# TM9SF2 (Transmembrane 9 superfamily member) in Gallus gallus

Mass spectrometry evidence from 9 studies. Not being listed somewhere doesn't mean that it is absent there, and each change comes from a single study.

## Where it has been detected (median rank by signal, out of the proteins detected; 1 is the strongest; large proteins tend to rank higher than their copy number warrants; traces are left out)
chondrogenic micromass culture — #1500 of 5900 (1 study)
brain — #1700 of 6300 (1 study)
liver — #1600 of 5300 (1 study)
embryonic fibroblasts — #1200 of 2300 (1 study)
bursa of Fabricius (Gallus gallus with Reticuloendotheliosis virus) — #2000 of 5600 (1 study)
DT40 cells — #2200 of 5100 (2 studies, 1700 to 2700)
midbrain — #3000 of 5800 (1 study)

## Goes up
chondrogenic micromass cultures from chicken embryonic limb bud chondroprogenitor cells; day 15 vs day 1 of chondrogenic culture: 2.1-fold (n=3)
chondrogenic micromass cultures from chicken embryonic limb bud chondroprogenitor cells; day 6 vs day 1 of chondrogenic culture: 1.7-fold (n=3)

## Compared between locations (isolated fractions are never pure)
Gallus gallus embryo cells; migrasomes (collagen) vs cell body: 4.5-fold higher (n=3)
Gallus gallus embryo cells; migrasomes (trypsin) vs cell body: 3.1-fold higher (n=2)